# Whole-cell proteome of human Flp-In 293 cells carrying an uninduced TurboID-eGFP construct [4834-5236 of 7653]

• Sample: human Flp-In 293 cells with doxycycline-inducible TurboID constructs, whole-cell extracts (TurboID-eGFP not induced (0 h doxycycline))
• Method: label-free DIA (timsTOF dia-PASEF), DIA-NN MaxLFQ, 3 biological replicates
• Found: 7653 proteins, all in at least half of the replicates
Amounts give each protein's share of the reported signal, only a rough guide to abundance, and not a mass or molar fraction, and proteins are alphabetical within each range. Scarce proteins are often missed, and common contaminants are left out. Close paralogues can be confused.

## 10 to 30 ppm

| gene | name |
| --- | --- |
| ACAP2 | Arf-GAP with coiled-coil, ANK repeat and PH domain-containing protein 2 |
| ACY1 | Aminoacylase-1 |
| ACYP2 | Acylphosphatase-2 |
| ADA | Adenosine deaminase |
| AGPAT1 | 1-acyl-sn-glycerol-3-phosphate acyltransferase alpha |
| AGRN | Agrin |
| AGTPBP1 | Cytosolic carboxypeptidase 1 |
| ALKBH6 | Probable RNA/DNA demethylase ALKBH6 |
| AMMECR1 | Nuclear protein AMMECR1 |
| AMZ2 | Archaemetzincin-2 |
| ANAPC10 | Anaphase-promoting complex subunit 10 |
| ANAPC2 | Anaphase-promoting complex subunit 2 |
| ANGEL2 | Protein angel homolog 2 |
| ANK2 | Ankyrin-2 |
| AP1G2 | AP-1 complex subunit gamma-like 2 |
| AP4M1 | AP-4 complex subunit mu-1 |
| ARFGEF3 | Brefeldin A-inhibited guanine nucleotide-exchange protein 3 |
| ARHGAP11A | Rho GTPase-activating protein 11A |
| ARHGAP5 | Rho GTPase-activating protein 5 |
| ARHGEF11 | Rho guanine nucleotide exchange factor 11 |
| ARID3A | AT-rich interactive domain-containing protein 3A |
| ARL14EP | ARL14 effector protein |
| ARL6 | ADP-ribosylation factor-like protein 6 |
| ARMC9 | LisH domain-containing protein ARMC9 |
| ARPIN | Arpin |
| AS3MT | Arsenite methyltransferase |
| ASPM | Abnormal spindle-like microcephaly-associated protein |
| ATAT1 | Alpha-tubulin N-acetyltransferase 1 |
| ATG101 | Autophagy-related protein 101 |
| ATG4C | Cysteine protease ATG4C |
| AUH | Methylglutaconyl-CoA hydratase, mitochondrial |
| B4GALT2 | Beta-1,4-galactosyltransferase 2 |
| BBLN | Bublin coiled-coil protein |
| BCL2L2 | Bcl-2-like protein 2 |
| BCL7C | B-cell CLL/lymphoma 7 protein family member C |
| BCS1L | Mitochondrial chaperone BCS1 |
| BEND3 | BEN domain-containing protein 3 |
| BLOC1S6 | Biogenesis of lysosome-related organelles complex 1 subunit 6 |
| BOD1 | Biorientation of chromosomes in cell division protein 1 |
| BORCS6 | BLOC-1-related complex subunit 6 |
| BRCA1 | Breast cancer type 1 susceptibility protein |
| C3 | Complement C3 |
| CACNA2D1 | Voltage-dependent calcium channel subunit alpha-2/delta-1 |
| CACTIN | Splicing factor Cactin |
| CAMKK1 | Calcium/calmodulin-dependent protein kinase kinase 1 |
| CAMSAP1 | Calmodulin-regulated spectrin-associated protein 1 |
| CARMIL1 | F-actin-uncapping protein LRRC16A |
| CARMIL2 | Capping protein, Arp2/3 and myosin-I linker protein 2 |
| CAVIN1 | Caveolae-associated protein 1 |
| CCDC174 | Coiled-coil domain-containing protein 174 |
| CCDC9 | Coiled-coil domain-containing protein 9 |
| CD276 | CD276 antigen |
| CDC6 | Cell division control protein 6 homolog |
| CDIPT | CDP-diacylglycerol--inositol 3-phosphatidyltransferase |
| CDK5RAP2 | CDK5 regulatory subunit-associated protein 2 |
| CDK8 | Cyclin-dependent kinase 8 |
| CDYL | Chromodomain Y-like protein |
| CENPO | Centromere protein O |
| CENPP | Centromere protein P |
| CEP250 | Centrosome-associated protein CEP250 |
| CEP350 | Centrosome-associated protein 350 |
| CEP85 | Centrosomal protein of 85 kDa |
| CHCHD5 | Coiled-coil-helix-coiled-coil-helix domain-containing protein 5 |
| CHD3 | Chromodomain-helicase-DNA-binding protein 3 |
| CHKA | Choline kinase alpha |
| CHMP4C | Charged multivesicular body protein 4c |
| CHPF2 | Chondroitin sulfate glucuronyltransferase |
| CHPT1 | Cholinephosphotransferase 1 |
| CHTF18 | Chromosome transmission fidelity protein 18 homolog |
| CIC | Protein capicua homolog |
| CLASRP | CLK4-associating serine/arginine rich protein |
| CLPTM1L | Lipid scramblase CLPTM1L |
| CMIP | C-Maf-inducing protein |
| CNTN1 | Contactin-1 |
| COA3 | Cytochrome c oxidase assembly factor 3 homolog, mitochondrial |
| COL14A1 | Collagen alpha-1(XIV) chain |
| COLEC12 | Collectin-12 |
| COP1 | E3 ubiquitin-protein ligase COP1 |
| CORO2A | Coronin-2A |
| CRTC3 | CREB-regulated transcription coactivator 3 |
| CTNNAL1 | Alpha-catulin |
| CTNNBIP1 | Beta-catenin-interacting protein 1 |
| CTSL | Procathepsin L |
| CUL7 | Cullin-7 |
| CXorf38 | Uncharacterized protein CXorf38 |
| CXXC1 | CXXC-type zinc finger protein 1 |
| CYB5R1 | NADH-cytochrome b5 reductase 1 |
| DACH1 | Dachshund homolog 1 |
| DAD1 | Dolichyl-diphosphooligosaccharide--protein glycosyltransferase subunit DAD1 |
| DAG1 | Dystroglycan 1 |
| DAZAP2 | DAZ-associated protein 2 |
| DCAF16 | DDB1- and CUL4-associated factor 16 |
| DCAF5 | DDB1- and CUL4-associated factor 5 |
| DCLK1 | Serine/threonine-protein kinase DCLK1 |
| DDHD1 | Phospholipase DDHD1 |
| DDHD2 | Triacylglycerol hydrolase DDHD2 |
| DDX28 | Probable ATP-dependent RNA helicase DDX28 |
| DENND6A | Protein DENND6A |
| DEPDC1B | DEP domain-containing protein 1B |
| DERL1 | Derlin-1 |
| DHDDS | Dehydrodolichyl diphosphate synthase complex subunit DHDDS |
| DHRS11 | Dehydrogenase/reductase SDR family member 11 |
| DNAJC24 | DnaJ homolog subfamily C member 24 |
| DOCK5 | Dedicator of cytokinesis protein 5 |
| DPP8 | Dipeptidyl peptidase 8 |
| DTX3 | Probable E3 ubiquitin-protein ligase DTX3 |
| DXO | Decapping and exoribonuclease protein |
| EAF1 | ELL-associated factor 1 |
| EFNB2 | Ephrin-B2 |
| EID2 | EP300-interacting inhibitor of differentiation 2 |
| ELMOD2 | ELMO domain-containing protein 2 |
| ELP6 | Elongator complex protein 6 |
| ENPP4 | Bis(5'-adenosyl)-triphosphatase ENPP4 |
| ERBIN | Erbin |
| ERGIC1 | Endoplasmic reticulum-Golgi intermediate compartment protein 1 |
| ETNK1 | Ethanolamine kinase 1 |
| F10 | Coagulation factor X |
| F8A1 | 40-kDa huntingtin-associated protein |
| FADD | FAS-associated death domain protein |
| FAHD2A | Oxaloacetate tautomerase FAHD2A, mitochondrial |
| FAM162A | Protein FAM162A |
| FAM177A1 | Protein FAM177A1 |
| FARP2 | FERM, ARHGEF and pleckstrin domain-containing protein 2 |
| FAT1 | Protocadherin Fat 1 |
| FBXL16 | F-box/LRR-repeat protein 16 |
| FBXO11 | F-box only protein 11 |
| FBXO28 | F-box only protein 28 |
| FBXO30 | F-box only protein 30 |
| FBXO42 | F-box only protein 42 |
| FBXW11 | F-box/WD repeat-containing protein 11 |
| FEZ2 | Fasciculation and elongation protein zeta-2 |
| FHL2 | Four and a half LIM domains protein 2 |
| FIGNL1 | Fidgetin-like protein 1 |
| FLCN | Folliculin |
| FOXO3 | Forkhead box protein O3 |
| FOXP1 | Forkhead box protein P1 |
| FRMD6 | FERM domain-containing protein 6 |
| FRMD8 | FERM domain-containing protein 8 |
| GALK2 | N-acetylgalactosamine kinase |
| GCAT | 2-amino-3-ketobutyrate coenzyme A ligase, mitochondrial |
| GFM2 | Ribosome-releasing factor 2, mitochondrial |
| GGNBP2 | Gametogenetin-binding protein 2 |
| GJA1 | Gap junction alpha-1 protein |
| GLB1L2 | Beta-galactosidase-1-like protein 2 |
| GLRX | Glutaredoxin-1 |
| GLT8D1 | Glycosyltransferase 8 domain-containing protein 1 |
| GMPR | GMP reductase 1 |
| GPRIN1 | G protein-regulated inducer of neurite outgrowth 1 |
| GRAMD1A | Protein Aster-A |
| GRB10 | Growth factor receptor-bound protein 10 |
| GSKIP | GSK3B-interacting protein |
| GSTA4 | Glutathione S-transferase A4 |
| GTPBP10 | GTP-binding protein 10 |
| GULP1 | PTB domain-containing engulfment adapter protein 1 |
| GYG1 | Glycogenin-1 |
| HCCS | Holocytochrome c-type synthase |
| HECTD4 | Probable E3 ubiquitin-protein ligase HECTD4 |
| HEMK2 | Methyltransferase HEMK2 |
| HIC2 | Hypermethylated in cancer 2 protein |
| HIF1AN | Hypoxia-inducible factor 1-alpha inhibitor |
| HMG20B | SWI/SNF-related matrix-associated actin-dependent regulator of chromatin subfamily E member 1-related |
| HOXA13 | Homeobox protein Hox-A13 |
| HRAS | GTPase HRas |
| HSPA12A | Heat shock 70 kDa protein 12A |
| ICE1 | Little elongation complex subunit 1 |
| IGSF8 | Immunoglobulin superfamily member 8 |
| INTS5 | Integrator complex subunit 5 |
| IPO13 | Importin-13 |
| ITGAV | Integrin alpha-V |
| ITPRID2 | Protein ITPRID2 |
| JAM3 | Junctional adhesion molecule C |
| JMJD4 | 2-oxoglutarate and iron-dependent oxygenase JMJD4 |
| KDM5B | Lysine-specific demethylase 5B |
| KLHL26 | Kelch-like protein 26 |
| KXD1 | KxDL motif-containing protein 1 |
| L3HYPDH | Trans-3-hydroxy-L-proline dehydratase |
| LCLAT1 | Lysocardiolipin acyltransferase 1 |
| LDB1 | LIM domain-binding protein 1 |
| LDOC1 | Protein LDOC1 |
| LEMD3 | Inner nuclear membrane protein Man1 |
| LENG1 | Leukocyte receptor cluster member 1 |
| LGALS1 | Galectin-1 |
| LGR4 | Leucine-rich repeat-containing G-protein coupled receptor 4 |
| LHPP | Phospholysine phosphohistidine inorganic pyrophosphate phosphatase |
| LIMD2 | LIM domain-containing protein 2 |
| LIN52 | Protein lin-52 homolog |
| LIN9 | Protein lin-9 homolog |
| LPCAT1 | Lysophosphatidylcholine acyltransferase 1 |
| LPCAT3 | Lysophospholipid acyltransferase 5 |
| LRCH2 | Leucine-rich repeat and calponin homology domain-containing protein 2 |
| LRRC8A | Volume-regulated anion channel subunit LRRC8A |
| LZTR1 | Leucine-zipper-like transcriptional regulator 1 |
| LZTS2 | Leucine zipper putative tumor suppressor 2 |
| MAN1A1 | Mannosyl-oligosaccharide 1,2-alpha-mannosidase IA |
| MAN2A2 | Alpha-mannosidase 2x |
| MAP1A | Microtubule-associated protein 1A |
| MAP3K4 | Mitogen-activated protein kinase kinase kinase 4 |
| MAPK12 | Mitogen-activated protein kinase 12 |
| MAPK13 | Mitogen-activated protein kinase 13 |
| MAPT | Microtubule-associated protein tau |
| MARK3 | MAP/microtubule affinity-regulating kinase 3 |
| MASTL | Serine/threonine-protein kinase greatwall |
| MAU2 | MAU2 chromatid cohesion factor homolog |
| MAVS | Mitochondrial antiviral-signaling protein |
| MCCC1 | Methylcrotonoyl-CoA carboxylase subunit alpha, mitochondrial |
| MCRS1 | Microspherule protein 1 |
| MCU | Calcium uniporter protein, mitochondrial |
| MED13 | Mediator of RNA polymerase II transcription subunit 13 |
| MED9 | Mediator of RNA polymerase II transcription subunit 9 |
| MGST1 | Microsomal glutathione S-transferase 1 |
| MICAL3 | [F-actin]-monooxygenase MICAL3 |
| MICALL1 | MICAL-like protein 1 |
| MIF4GD | MIF4G domain-containing protein |
| MIS18BP1 | Mis18-binding protein 1 |
| MPP2 | MAGUK p55 subfamily member 2 |
| MSRB2 | Methionine-R-sulfoxide reductase B2, mitochondrial |
| MTCH2 | Mitochondrial carrier homolog 2 |
| MTHFR | Methylenetetrahydrofolate reductase (NADPH) |
| MTMR3 | Phosphatidylinositol-3,5-bisphosphate 3-phosphatase MTMR3 |
| MTMR4 | Phosphatidylinositol-3,5-bisphosphate 3-phosphatase MTMR4 |
| MTO1 | 5-taurinomethyluridine-[tRNA] synthase subunit MTO1, mitochondrial |
| MYO10 | Unconventional myosin-X |
| MYSM1 | Deubiquitinase MYSM1 |
| NAA38 | N-alpha-acetyltransferase 38, NatC auxiliary subunit |
| NCOA2 | Nuclear receptor coactivator 2 |
| NCOA3 | Nuclear receptor coactivator 3 |
| NDE1 | Nuclear distribution protein nudE homolog 1 |
| NEDD4L | E3 ubiquitin-protein ligase NEDD4-like |
| NF2 | Merlin |
| NKX2-4 | Homeobox protein Nkx-2.4 |
| NMNAT1 | Nicotinamide/nicotinic acid mononucleotide adenylyltransferase 1 |
| NOTCH1 | Neurogenic locus notch homolog protein 1 |
| NR2F2 | COUP transcription factor 2 |
| NR2F6 | Nuclear receptor subfamily 2 group F member 6 |
| NT5DC3 | 5'-nucleotidase domain-containing protein 3 |
| NUDT1 | Oxidized purine nucleoside triphosphate hydrolase |
| NUFIP1 | FMR1-interacting protein NUFIP1 |
| NUMBL | Numb-like protein |
| NXT1 | NTF2-related export protein 1 |
| OARD1 | ADP-ribose glycohydrolase OARD1 |
| OIP5 | Protein Mis18-beta |
| OSBPL1A | Oxysterol-binding protein-related protein 1 |
| OSBPL2 | Oxysterol-binding protein-related protein 2 |
| PABIR2 | PABIR family member 2 |
| PACS1 | Phosphofurin acidic cluster sorting protein 1 |
| PACSIN3 | Protein kinase C and casein kinase substrate in neurons protein 3 |
| PANK2 | Pantothenate kinase 2, mitochondrial |
| PARP4 | Protein mono-ADP-ribosyltransferase PARP4 |
| PATJ | InaD-like protein |
| PC | Pyruvate carboxylase, mitochondrial |
| PCGF1 | Polycomb group RING finger protein 1 |
| PEX7 | Peroxisomal targeting signal 2 receptor |
| PHF2 | Lysine-specific demethylase PHF2 |
| PHKA2 | Phosphorylase b kinase regulatory subunit alpha, liver isoform |
| PHRF1 | PHD and RING finger domain-containing protein 1 |
| PIGU | GPI-anchor transamidase component PIGU |
| PISD | Phosphatidylserine decarboxylase proenzyme, mitochondrial |
| PKP4 | Plakophilin-4 |
| PLCB3 | 1-phosphatidylinositol 4,5-bisphosphate phosphodiesterase beta-3 |
| PLEKHA3 | Pleckstrin homology domain-containing family A member 3 |
| PLEKHM2 | Pleckstrin homology domain-containing family M member 2 |
| PMS2 | Mismatch repair endonuclease PMS2 |
| PNMA1 | Paraneoplastic antigen Ma1 |
| POLRMT | DNA-directed RNA polymerase, mitochondrial |
| POMP | Proteasome maturation protein |
| PPCDC | Phosphopantothenoylcysteine decarboxylase |
| PPM1L | Protein phosphatase 1L |
| PRKACB | cAMP-dependent protein kinase catalytic subunit beta |
| PRR14L | Protein PRR14L |
| PRR36 | Proline-rich protein 36 |
| PSMC3IP | Homologous-pairing protein 2 homolog |
| PTCD1 | Pentatricopeptide repeat-containing protein 1, mitochondrial |
| PTGFRN | Prostaglandin F2 receptor negative regulator |
| PTK2 | Focal adhesion kinase 1 |
| PTP4A2 | Protein tyrosine phosphatase type IVA 2 |
| PTPRK | Receptor-type tyrosine-protein phosphatase kappa |
| PUDP | Pseudouridine-5'-phosphatase |
| PUSL1 | tRNA pseudouridine synthase-like 1 |
| Q6ZSR9 | Uncharacterized protein FLJ45252 |
| RAB3D | Ras-related protein Rab-3D |
| RAD51 | DNA repair protein RAD51 homolog 1 |
| RADX | RPA-related protein RADX |
| RANGRF | Ran guanine nucleotide release factor |
| RASA1 | Ras GTPase-activating protein 1 |
| RB1CC1 | RB1-inducible coiled-coil protein 1 |
| RBM41 | RNA-binding protein 41 |
| RBPMS | RNA-binding protein with multiple splicing |
| RCOR3 | REST corepressor 3 |
| RHBDD3 | Rhomboid domain-containing protein 3 |
| RIPK2 | Receptor-interacting serine/threonine-protein kinase 2 |
| RIPOR1 | Rho family-interacting cell polarization regulator 1 |
| RNF41 | E3 ubiquitin-protein ligase NRDP1 |
| RPP14 | Ribonuclease P protein subunit p14 |
| RPP21 | Ribonuclease P protein subunit p21 |
| RPUSD3 | Mitochondrial mRNA pseudouridine synthase RPUSD3 |
| RUNDC1 | RUN domain-containing protein 1 |
| SAC3D1 | SAC3 domain-containing protein 1 |
| SAMM50 | Sorting and assembly machinery component 50 homolog |
| SCCPDH | Saccharopine dehydrogenase-like oxidoreductase |
| SCD | Stearoyl-CoA desaturase |
| SCFD2 | Sec1 family domain-containing protein 2 |
| SCRN2 | Secernin-2 |
| SDR39U1 | Epimerase family protein SDR39U1 |
| SELENOI | Ethanolaminephosphotransferase 1 |
| SENP6 | Sentrin-specific protease 6 |
| SEPTIN3 | Neuronal-specific septin-3 |
| SERINC1 | Serine incorporator 1 |
| SETD6 | N-lysine methyltransferase SETD6 |
| SH2B1 | SH2B adapter protein 1 |
| SIKE1 | Suppressor of IKBKE 1 |
| SIL1 | Nucleotide exchange factor SIL1 |
| SIN3B | Paired amphipathic helix protein Sin3b |
| SIRT6 | NAD-dependent protein deacylase sirtuin-6 |
| SKA1 | SKA complex subunit 1 |
| SLC12A9 | Solute carrier family 12 member 9 |
| SLC25A1 | Tricarboxylate transport protein, mitochondrial |
| SLC25A12 | Electrogenic aspartate/glutamate antiporter SLC25A12, mitochondrial |
| SLC6A15 | Sodium-dependent neutral amino acid transporter B(0)AT2 |
| SLC7A5 | Large neutral amino acids transporter small subunit 1 |
| SLC7A6OS | Probable RNA polymerase II nuclear localization protein SLC7A6OS |
| SMC6 | Structural maintenance of chromosomes protein 6 |
| SMG5 | Nonsense-mediated mRNA decay factor SMG5 |
| SNAPC4 | snRNA-activating protein complex subunit 4 |
| SNX8 | Sorting nexin-8 |
| SP1 | Transcription factor Sp1 |
| SPIRE1 | Protein spire homolog 1 |
| SPOP | Speckle-type POZ protein |
| STIM1 | Stromal interaction molecule 1 |
| STK25 | Serine/threonine-protein kinase 25 |
| STK38 | Serine/threonine-protein kinase 38 |
| STX4 | Syntaxin-4 |
| SUV39H1 | Histone-lysine N-methyltransferase SUV39H1 |
| SUV39H2 | Histone-lysine N-methyltransferase SUV39H2 |
| SVIL | Supervillin |
| SVIP | Small VCP/p97-interacting protein |
| TAB2 | TGF-beta-activated kinase 1 and MAP3K7-binding protein 2 |
| TAF5L | TAF5-like RNA polymerase II p300/CBP-associated factor-associated factor 65 kDa subunit 5L |
| TAMM41 | Phosphatidate cytidylyltransferase, mitochondrial |
| TANC2 | Protein TANC2 |
| TASOR2 | Protein TASOR 2 |
| TATDN3 | Deoxyribonuclease TATDN3 |
| TBC1D1 | TBC1 domain family member 1 |
| TBC1D22A | TBC1 domain family member 22A |
| TBC1D5 | TBC1 domain family member 5 |
| TCF25 | Ribosome quality control complex subunit TCF25 |
| TCP11L1 | T-complex protein 11-like protein 1 |
| TEDC1 | Tubulin epsilon and delta complex protein 1 |
| TENM3 | Teneurin-3 |
| TEX264 | Testis-expressed protein 264 |
| TFAP2A | Transcription factor AP-2-alpha |
| TFE3 | Transcription factor E3 |
| TGS1 | Trimethylguanosine synthase |
| TLK1 | Serine/threonine-protein kinase tousled-like 1 |
| TMED3 | Transmembrane emp24 domain-containing protein 3 |
| TMED8 | Protein TMED8 |
| TMEM102 | Transmembrane protein 102 |
| TMEM205 | Transmembrane protein 205 |
| TMEM30A | Cell cycle control protein 50A |
| TNIK | TRAF2 and NCK-interacting protein kinase |
| TNRC6A | Trinucleotide repeat-containing gene 6A protein |
| TRABD | TraB domain-containing protein |
| TRAPPC9 | Trafficking protein particle complex subunit 9 |
| TRMU | Mitochondrial tRNA-specific 2-thiouridylase 1 |
| TSPYL2 | Testis-specific Y-encoded-like protein 2 |
| TTC14 | Tetratricopeptide repeat protein 14 |
| TTC38 | Tetratricopeptide repeat protein 38 |
| TTC39C | Tetratricopeptide repeat protein 39C |
| TTC7B | Tetratricopeptide repeat protein 7B |
| TUBB3 | Tubulin beta-3 chain |
| TUBGCP5 | Gamma-tubulin complex component 5 |
| TUT4 | Terminal uridylyltransferase 4 |
| TWNK | Twinkle mtDNA helicase |
| TWSG1 | Twisted gastrulation protein homolog 1 |
| TYW3 | tRNA wybutosine-synthesizing protein 3 homolog |
| UBXN4 | UBX domain-containing protein 4 |
| UBXN8 | UBX domain-containing protein 8 |
| UNC13B | Protein unc-13 homolog B |
| UNC5B | Netrin receptor UNC5B |
| UNC5C | Netrin receptor UNC5C |
| URM1 | Ubiquitin-related modifier 1 |
| USP28 | Ubiquitin carboxyl-terminal hydrolase 28 |
| USP38 | Ubiquitin carboxyl-terminal hydrolase 38 |
| UTP23 | rRNA-processing protein UTP23 homolog |
| VPS41 | Vacuolar protein sorting-associated protein 41 homolog |
| VTI1B | Vesicle transport through interaction with t-SNAREs homolog 1B |
| WDR45 | WD repeat domain phosphoinositide-interacting protein 4 |
| WDR47 | WD repeat-containing protein 47 |
| WDR54 | WD repeat-containing protein 54 |
| WDR88 | WD repeat-containing protein 88 |
| XPNPEP3 | Xaa-Pro aminopeptidase 3 |
| YBEY | Endoribonuclease YbeY |
| YIF1B | Protein YIF1B |
| ZC3H7A | Zinc finger CCCH domain-containing protein 7A |
| ZC3H8 | Zinc finger CCCH domain-containing protein 8 |
| ZEB1 | Zinc finger E-box-binding homeobox 1 |
| ZER1 | Protein zer-1 homolog |
| ZFAND5 | AN1-type zinc finger protein 5 |
| ZFC3H1 | Zinc finger C3H1 domain-containing protein |
| ZNF143 | Zinc finger protein 143 |
| ZNF24 | Zinc finger protein 24 |
| ZNF280C | Zinc finger protein 280C |
| ZNF581 | Zinc finger protein 581 |
| ZNF768 | Zinc finger protein 768 |